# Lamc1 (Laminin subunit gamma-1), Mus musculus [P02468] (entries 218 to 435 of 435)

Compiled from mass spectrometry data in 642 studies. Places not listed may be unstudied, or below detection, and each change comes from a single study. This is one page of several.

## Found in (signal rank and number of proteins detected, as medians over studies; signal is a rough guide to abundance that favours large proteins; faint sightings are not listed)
  Hepa 1-6 cells | #3900 of 7800 (1 study)
  hepatocytes | #3300 of 5300 (2 studies, 2400 to 4300)
  spermatogonia | #4000 of 7300 (1 study)
  Th2 cells | #4100 of 7200 (1 study)
  colon epithelial cells | #4200 of 6800 (3 studies, 2800 to 4600)
  J774A.1 cells | #3900 of 5900 (1 study)
  mast cells | #4300 of 6600 (1 study)
  blood progenitor cells | #4800 of 8300 (1 study)
  intestinal epithelial cells | #4800 of 7300 (1 study)

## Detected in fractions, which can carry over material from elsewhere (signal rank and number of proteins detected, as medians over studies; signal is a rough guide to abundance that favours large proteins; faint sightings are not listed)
  Engelbreth-Holm-Swarm sarcoma, extracellular matrix | #4 of 1600 (1 study)
  Matrigel, extracellular matrix | #4 of 460 (1 study)
  placenta, extracellular vesicles | #12 of 1200 (1 study)
  MC3T3-E1 osteoblasts, extracellular vesicles | #12 of 650 (1 study)
  pancreas, extracellular matrix-enriched fraction | #17 of 1200 (1 study)
  pancreatic ductal adenocarcinoma cells, integrin adhesion complexes | #11 of 420 (1 study)
  dermal microvascular endothelial cells, extracellular vesicles | #34 of 3300 (1 study)
  SCLC cells, extracellular vesicles | #31 of 2300 (1 study)
  8661 pancreatic cancer cells, culture medium | #37 of 2600 (1 study)
  pancreas, extracellular matrix | #13 of 200 (1 study)
  brain microvessels, microvascular fragments | #95 of 9100 (1 study)
  gonadal white adipocytes, culture medium | #83 of 6900 (1 study)
  lung, integral membranes | #48 of 2200 (1 study)
  embryonic stem cells, cell surface | #33 of 1000 (1 study)
  brain endothelial cells, culture medium | #49 of 2000 (1 study)
  intestinal organoids, mitochondria | #66 of 2700 (1 study)
  pancreatic cancer cells, culture medium | #70 of 2800 (1 study)
  heart, decellularized extracellular matrix | #71 of 2600 (1 study)
  prostate dorsolateral lobe, extracellular matrix | #48 of 1200 (1 study)
  urinary bladder, integral membranes | #63 of 1800 (1 study)
  spinal cord, insoluble fraction | #100 of 3800 (1 study)
  pancreas, soluble fraction | #110 of 4000 (1 study)
  triceps brachii muscle, myofibrillar fraction | #38 of 460 (1 study)
  liver, decellularized extracellular matrix | #17 of 87 (1 study)
  heart, membranes | #130 of 4900 (1 study)
  kidney, decellularized extracellular matrix | #20 of 110 (1 study)
  embryonic fibroblasts, cell surface | #47 of 570 (1 study)
  reprogrammed hepatocytes, culture medium | #86 of 1700 (1 study)
  heart left ventricle, soluble fraction | #140 of 3800 (1 study)
  heart, amyloid fibrils | #40 of 310 (1 study)
  lung, nuclear extract | #210 of 7400 (1 study)
  T cells, extracellular vesicles | #66 of 620 (1 study)
  9091 pancreatic cancer cells, culture medium | #140 of 2700 (1 study)
  adipocytes, extracellular vesicles | #110 of 1800 (1 study)
  lens, cytoskeleton | #39 of 200 (1 study)
  C2C12 cells, extracellular vesicles | #65 of 540 (1 study)
  3T3-J2 fibroblasts, culture medium | #93 of 1100 (1 study)
  pancreatic cancer cell lines, culture medium | #74 of 650 (1 study)
  lung, extracellular vesicles | #150 of 2600 (1 study)
  fibroblasts, culture medium | #130 of 1900 (2 studies, 110 to 150)
  lung, insoluble fraction | #140 of 2000 (1 study)
  embryonic stem cells, mitotic chromosomes | #190 of 3100 (1 study)
  astrocytes, culture medium | #210 of 3400 (1 study)
  iKras PDAC cells, RNA-bound proteins (OOPS interface) | #170 of 2200 (1 study)
  liver, extracellular matrix | #190 of 2800 (1 study)
  early differentiated embryonic stem cells, chromatin | #240 of 4200 (1 study)
  skeletal muscle, integral membranes | #130 of 1100 (1 study)
  dermal fibroblasts, culture medium | #140 of 1200 (2 studies, 90 to 190)
  prostate organoids, culture medium | #75 of 310 (1 study)
  blood plasma, extracellular vesicles (Mus musculus with Homo sapiens with Plasmodium vivax) | #69 of 250 (1 study)
  MC38 cells, culture medium | #200 of 1800 (1 study)
  Renca cells, extracellular vesicles | #140 of 840 (1 study)
  tail tendon, high salt/SDS extract | #160 of 1100 (1 study)
  triceps brachii muscle, soluble fraction | #130 of 720 (1 study)
  skeletal muscle, insoluble fraction | #210 of 1800 (1 study)
  brown adipose tissue, mitochondria | #340 of 4300 (1 study)
  mouse embryonic fibroblasts, extracellular vesicles | #100 of 380 (1 study)
  brain, RNA-bound proteins (XRNAX) | #140 of 670 (1 study)
  skeletal muscle, myofibrillar fraction | #190 of 1100 (1 study)
  brain endothelial cells, extracellular vesicles | #440 of 4900 (1 study)
  tail tendon, soluble fraction | #360 of 2600 (1 study)
  lung, soluble fraction | #330 of 1900 (1 study)
  Tm1 cells, culture medium | #230 of 940 (1 study)
  cancer-associated fibroblasts, culture medium | #450 of 3400 (1 study)
  gastrocnemius muscle, soluble fraction | #510 of 4300 (1 study)
  Melan-a cells, culture medium | #240 of 850 (1 study)
  cerebral cortex, synaptoneurosomes | #770 of 8600 (1 study)
  sciatic nerve, myelin | #270 of 1000 (1 study)
  small intestine, extracellular vesicles | #260 of 900 (1 study)
  primary hepatocytes, culture medium | #490 of 2900 (1 study)
  small intestinal epithelial cells, membranes | #770 of 6400 (1 study)
  C2C12 myotubes, culture medium | #340 of 1200 (1 study)
  heart, mitochondria | #510 of 2500 (2 studies, 290 to 730)
  hepatic stellate cells, membranes | #650 of 3900 (1 study)
  embryonic stem cells, nucleus | #690 of 4200 (1 study)
  liver, mitochondria | #480 of 2000 (1 study)
  mesothelial cells, membranes | #880 of 6000 (1 study)
  skeletal muscle, cytosol | #440 of 1500 (1 study)
  brain and spinal cord, myelin | #770 of 4400 (1 study)
  stem cells, chromatin | #830 of 4600 (1 study)
  hepatic stellate cells, cytosol | #710 of 3100 (1 study)
  embryonic fibroblasts, membranes | #780 of 3700 (1 study)
  embryonic stem cells, cytosol | #750 of 3300 (1 study)
  skeletal muscle, soluble fraction | #740 of 3100 (1 study)
  primary myoblasts, cytoplasm | #860 of 3800 (1 study)
  epiblast stem cells, chromatin | #880 of 4000 (1 study)
  embryonic stem cells, nuclear extract | #800 of 2700 (1 study)
  embryonic stem cells, chromatin | #920 of 3200 (1 study)
  bone marrow neutrophils, neutrophil extracellular traps (Mus musculus with SFTS virus) | #1100 of 4200 (1 study)
  kidney, nuclear extract | #1600 of 7200 (1 study)

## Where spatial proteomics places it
  actin-binding proteins (UniProt gives secreted and extracellular space) | cortical neurons

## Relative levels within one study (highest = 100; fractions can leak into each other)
  kidney 100, brain 32, liver 16
  intestinal smooth muscle 100, intestinal crypt (Paneth cell-enriched) 35, intestinal villus 31
  lung 100, kidney 6
  kidney 100, brain 31, liver 18
  gonadal adipose tissue 100, lung 89, subcutaneous white adipose tissue 82, heart 79, down to spleen 3
  sciatic nerve 100, dorsal root ganglion 32, paw skin 7, dorsal spinal cord 4
  fractions of neural stem cells: nucleus 100, whole 54, cytosol 28
  fractions of 4T1 cells: motile vesicles 100, small extracellular vesicles 94, 2800 g pellet 22, blebbisomes 18, down to large extracellular vesicles 11

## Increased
  low-quality vs standard-quality feeder layer, medium at 6 h — conditioned medium of lethally irradiated mouse 3T3-J2 fibroblast feeder cells — 2.7× (n=3)
  low-quality vs standard-quality feeder layer, medium at 16 h — conditioned medium of lethally irradiated mouse 3T3-J2 fibroblast feeder cells — 3.5× (n=3)
  activated vs naive — primary B cells from mouse lymph nodes — quantified only in Activated control (n=3)
  LPS and IL-4 (24 h) vs naive — CD19+ B cells sorted from lymph nodes of adult C57BL/6 mice — quantified only in LPS + IL-4 (n=3)
  TLR9 ligand added vs none, in wild-type B cells stimulated with anti-IgM and anti-CD40 — splenic CD23+ B cells from mice, purified and stimulated in vitro — 1.4× (n=4)
  TLR9 ligand added vs none, in Rock1 knockout B cells stimulated with anti-IgM and anti-CD40 — splenic CD23+ B cells from mice, purified and stimulated in vitro — 1.5× (n=4)
  anti-IgM + anti-CD40 + IL-4 (40 h) vs naive — B cells purified from lymph nodes of adult C57BL/6 mice — 5.2× (n=3)
  anti-IgM + IL-4 (40 h) vs naive — B cells purified from lymph nodes of adult C57BL/6 mice — 5.7× (n=3)
  blastocyst vs full-grown oocyte — blastocysts from C57BL/6J female x PWK/PhJ male mice, cultured in vitro from 8-cell embryos vs full-grown oocytes of C57BL/6J female mice — quantified only in Blastocyst (n=2)
  Compound 27 Elovl1 inhibitor (5 days) vs vehicle — cytoplasmic fraction of bone marrow cells from INR leukemic mice co-cultured with bone marrow endothelial cells — 2.2× (n=3)
  Acly shRNA knockdown vs control — mouse C3H10T1/2 cells — 1.6× (n=3)
  CD3/CD28 activation for 48 h vs non-stimulated, empty vector — primary CD4+ T cells from mice transduced with an empty vector — 2.1× (n=4)
  CD3/CD28 stimulation for 48 h vs not stimulated, Foxk1 knockout — CD8+ T cells from wild-type mice — quantified only in KO 48 h (n=4)
  neonatal vs normal-hearing adult — cochleae of male BALB/c mice vs cochleae of adult male BALB/c mice — 3.1× (n=3)
  treated vs untreated — distal colon of mice — 1.7× (n=8)
  CYLD-deficient vs wild-type, day 3 of reprogramming — mouse embryonic fibroblasts and early iPSC colonies during reprogramming with Yamanaka factors — 1.8× (n=3)
  CYLD-deficient vs wild-type, day 4 of reprogramming — mouse embryonic fibroblasts and early iPSC colonies during reprogramming with Yamanaka factors — 2.3× (n=3)
  day 3 vs day 0 of reprogramming, CYLD-deficient — mouse embryonic fibroblasts and early iPSC colonies during reprogramming with Yamanaka factors — 1.7× (n=3)
  Yamanaka factor induction (i4F-NES) vs control — cortex of E15.5 mouse embryos — 9.5× (n=4)
  serum/LIF steady state vs 2iL ground state — mouse E14Tg2a embryonic stem cells — 1.6× (n=3)
  2iL to serum/LIF for 3 days vs 2iL — mouse E14Tg2a embryonic stem cells — 1.8× (n=3)
  2iL to serum/LIF for 7 days vs 2iL — mouse E14Tg2a embryonic stem cells — 3.4× (n=3)
  aged (24 months) vs young (2 months) — decellularized extracellular matrix of heart tissue from mice — 1.9× (n=3)
  6-AN/Cys@ZIF-8 (24 h) vs untreated — mouse Hepa1-6 hepatoma cells — 1.5× (n=4)
  LPS (24 h) vs untreated, in wild type cells — immortalized adult-derived mouse microglial (IMG) cells — 1.8× (n=3)
  LPS (24 h) vs untreated, in Kdm5b knockout cells — immortalized adult-derived mouse microglial (IMG) cells — 1.8× (n=3)
  LPS (6 h) vs untreated — immortalised bone marrow-derived macrophages (iBMDM) from mice, control sgRNA — 1.5× (n=4)
  LPS (12 h) vs untreated — immortalised bone marrow-derived macrophages (iBMDM) from mice, control sgRNA — 1.6× (n=4)
  unilateral ureteral obstruction vs sham operation — kidney of adult mice — 2.1× (n=5)
  Slc33a1 knockout with empty vector vs Slc33a1 cDNA add-back — Slc33a1 knockout KPK mouse lung cancer cells — 1.6× (n=3)
  CCl4 vs olive oil control — liver of male C57BL/6 mice — 1.5× (n=3)
  MYC-driven hepatocellular carcinoma (MYC on) vs normal liver (MYC off) — liver of LAP-tTA/tetO-MYC mice — 2.6× (n=9)
  hepatocyte Tsc1 knockout vs wild type — livers of adult female mice after 24 h fasting — 1.4× (n=4)
  hepatocyte Tsc1 knockout with RagA GTP vs wild type — livers of adult female mice after 24 h fasting — 1.4× (n=4)
  hepatocyte-specific Atg7 knockout vs control — cytoplasmic fraction of livers from 3-month-old C57BL/6 mice — 4.1×
  hepatocyte Atg7 knockout with p62 S351A vs control — cytoplasmic fraction of livers from 3-month-old C57BL/6 mice — 3.2×
  fast food-mimicking diet vs low-fat diet, both at 22 °C for 24 weeks — liver of adult male mice — 1.5× (n=6)
  Ba-EVs (periodontitis model) vs control EVs — extracellular vesicles from mouse macrophage cultures — 1.4× (n=3)
  IL-4 vs untreated — cultured primary mouse mast cells — 1.8× (n=4)
  IgE and IL-4 vs untreated — cultured primary mouse mast cells — 1.9× (n=4)
  IL-4 and IL-33 vs untreated — cultured primary mouse mast cells — 1.8× (n=4)
  IgE, IL-4 and IL-33 vs untreated — cultured primary mouse mast cells — 1.7× (n=4)
  bafilomycin A1 vs mock — MutuDC dendritic cell line from mouse — 6.7× (n=3)
  ERK inhibitor (24 h) vs DMSO — primary myoblasts isolated from mouse gastrocnemius muscle and expanded in culture — 1.5× (n=3)
  LPS vs untreated, in ROSA control knockout cells — RAW264.7-Dox-Cas9 mouse macrophage cells with Cas9 induced by doxycycline — 1.5× (n=3)
  rd10 retinal degeneration vs wild type — retinas of young adult C57BL/6J mice raised in the dark until P28 then in cyclic light — 2.8× (n=6)
  old vs young — back skin of mice — 1.3× (n=4)
  early pachytene vs zygotene spermatocytes — sorted male germ cells from mouse testis — 1.9× (n=3)
  human aromatase overexpression (AROM+) vs wild type — testis of 11-month-old male mice — 5.1× (n=3)

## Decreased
  trametinib plus nintedanib (3 days) vs untreated — secreted proteins in concentrated culture supernatant of mouse 9091 pancreatic cancer cells — 2.7× (n=3)
  1 µM angiotensin II vs control — small extracellular vesicles from mouse brain endothelial cells — 1.9× (n=3)
  interferon gamma vs untreated — cultured Kras-driven mouse cancer cells (PMXS vector control line) — 1.4× (n=3)
  Usp30 knockout vs wild type, IL-2 maintained — in vitro activated cytotoxic T lymphocytes from mouse, maintained in IL-2 — 3.8× (n=4)
  Usp30 knockout vs wild type, both restimulated with anti-CD3 for 4.5 h — in vitro activated cytotoxic T lymphocytes from mouse, maintained in IL-2 — 2.1× (n=4)
  cycloheximide vs none, during 4.5 h anti-CD3 restimulation, Usp30 knockout — in vitro activated cytotoxic T lymphocytes from mouse, maintained in IL-2 — quantified only in KO TCR 4.5 h (n=4)
  epiblast-like cells (48 h differentiation) vs naive embryonic stem cells, both wild type — epiblast-like cells differentiated for 48 h from mouse J1 embryonic stem cells vs naive mouse J1 embryonic stem cells cultured in 2i/LIF — 1.8× (n=3)
  8 weeks high-fat diet vs 8 weeks regular chow — epididymal visceral white adipose tissue of mice — 1.9× (n=5)
  4 weeks high-fat diet then 4 weeks chow vs 8 weeks regular chow — epididymal visceral white adipose tissue of mice — 2.3× (n=5)
  50 nM rapamycin (40 h) vs DMSO in Ctu1 knockout cells — mouse EPP2 pancreatic cancer cells with doxycycline-induced Cas9 — 1.5× (n=5)
  48 h vs 0 h — mouse embryonic stem cell-derived gastruloids — 1.8× (n=3)
  72 h vs 0 h — mouse embryonic stem cell-derived gastruloids — 3.1× (n=3)
  96 h vs 0 h — mouse embryonic stem cell-derived gastruloids — 2.2× (n=3)
  120 h vs 0 h — mouse embryonic stem cell-derived gastruloids — 1.8× (n=3)
  medium from Atg7 knockout adipocytes vs medium from wild type adipocytes, both on high-fat diet — medium conditioned for 24 h by gonadal white adipose tissue adipocytes from high-fat-diet-fed mice — 3.4× (n=4)
  Ssbp1 knockout vs control — ultrapure mitochondria isolated from hearts of 17-week-old mice — 2.6× (n=5)
  wild-type Citrobacter rodentium infection vs uninfected — intestinal epithelial cells isolated from the colon of mice — 1.6× (n=2)
  Foxn1 overexpression vs GFP control, both in normoxia — cultured mouse keratinocytes co-cultured with dermal fibroblasts — 1.6×
  Foxn1 overexpression vs GFP control, both in hypoxia — cultured mouse keratinocytes co-cultured with dermal fibroblasts — 1.5×
  4 weeks vs 1 week of age — kidney of C57BL/6J mice — 4.2× (n=10)
  ethanol vs untreated, in Bbs4 knockout cells — mouse kidney medullary (KM) cells — quantified only in Bbs4 KO untreated (n=3)
  postnatal day 1 vs embryonic day 15.5, wild type — whole lenses of postnatal day 1 C57BL/6J mice vs whole lenses of embryonic day 15.5 C57BL/6J mice — 1.5× (n=3)
  4 weeks vs 1 week of age — liver of C57BL/6J mice — 3.4× (n=10)
  APP NL-G-F knock-in vs wild type, 12 months old — CD11b-positive microglia isolated from cerebrum of mice — 1.5× (n=3)
  E15.5 vs E14 — neocortex lysate of CD-1 mice — 2.4× (n=3)
  valinomycin vs vehicle — mouse NIH-3T3 fibroblasts — 3× (n=3)
  BB94 vs DMSO — conditioned medium of cultured pancreatic cancer cells derived from KPCP mouse tumors — 2.3× (n=3)
  siRNA knockdown vs negative control siRNA — cultured NG2-positive pericytes from mouse skin — 1.6× (n=3)
  24 h 2D culture of primary hepatocytes vs whole liver — primary hepatocytes isolated from liver of adult male C57BL/6NTac mice and 2D-cultured vs liver of adult male C57BL/6NTac mice — 2.3× (n=8)
  repeated LPS stimulation (LPS-tolerant) vs single LPS stimulation — serum-free culture medium (secretome) of mouse RAW264.7 macrophages — 3.5× (n=4)
  cold (5 °C) vs thermoneutral (30 °C), 3 weeks — subcutaneous white adipose tissue of male C57BL/6J mice — 1.6× (n=5)
  IRE1 knockout vs wild type — murine T cells — 1.7× (n=3)

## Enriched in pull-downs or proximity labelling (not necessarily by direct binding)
  light irradiation (100 mA) vs no light — biotin-labeled proteins enriched from mouse cerebellum after in vivo photo-proximity labeling with GRID2 nanobody Nb381-DBF and labeling reagent 3 (Hyd-PEG4-dBt) — 2.2× (n=2)
  TurboID pull-down vs general negative control — TurboID streptavidin pull-downs from mouse embryonic fibroblast cells — 4.7× (n=5)
  BirA*-LSD1 pull-down vs BirA*-NLS, before retinoic acid — streptavidin pull-downs from mouse embryonic stem cells stably expressing BirA* fusion proteins — 5.8× (n=4)
  RACK2 pull-down vs beads without RACK2, both with 10 uM KIKIC peptide — pull-downs with avidin beads from mouse liver lysate — 2.1× (n=2)
  ECM enrichment vs non-enriched lysate — lung tissue of mice — 2.3× (n=6, technical repeats)
  biotin added vs no biotin, after yeast cell uptake — streptavidin pull-downs from mouse MuTuDC dendritic cells expressing TurboID-IRAP — quantified only in with biotin (n=4)

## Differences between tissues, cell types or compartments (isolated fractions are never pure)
  MoVes vs large EVs — extracellular vesicles from mouse 4T1 breast cancer cells — 7.8× higher (n=3)
  brain capillary fraction vs whole brain lysate — Mus musculus — 41× higher (n=4)
  isolated brain endothelial cells vs full brain tissue — Mus musculus — 460× higher (n=4)
  GFP-positive interneurons vs GFP-negative cells, both sham — Mus musculus — 7.5× lower (n=6)
  dorsal spinal cord vs dorsal root ganglia — Mus musculus — 8.4× lower (n=6)
  BFP-positive vs reporter-negative cells — FACS-sorted cells from mouse embryonic stem cell-derived gastruloids — 1.9× higher (n=3)
  crypt region (Paneth cell-enriched) vs smooth muscle — laser-capture microdissected regions of mouse small intestine — 2.8× lower (n=3)
  kidney vs brain — Mus musculus — 3.1× higher (n=2)
  kidney vs liver, ZT4 — Mus musculus nuclear extract — 4× higher (n=3)
  kidney vs liver, ZT7 — Mus musculus nuclear extract — 20× higher (n=3)
  kidney vs liver, ZT10 — Mus musculus nuclear extract — 2.3× higher (n=3)
  liver vs kidney — Mus musculus — 1.7× lower (n=4)
  liver vs brain — Mus musculus — 2× lower (n=2)
  liver vs brain — Mus musculus — 1.8× lower (n=2)
  lung vs kidney — Mus musculus — 14× higher (n=3)
  lung vs liver — Mus musculus membranes — 110× higher (n=3)
  lung vs liver, ZT7 — Mus musculus nuclear extract — 29× higher (n=3)
  lung vs liver, ZT10 — Mus musculus nuclear extract — 73× higher (n=3)
  mesangial cells vs endothelial cells — Mus musculus — 1.6× higher (n=5)
  nucleus vs whole cell input — mouse neural stem cells — 1.8× higher (n=4)
  nucleus vs cytosol — mouse neural stem cells — 3.6× higher (n=4)
  epithelial cell-enriched fraction vs whole jejunum tissue — Mus musculus — 6.3× lower (n=9)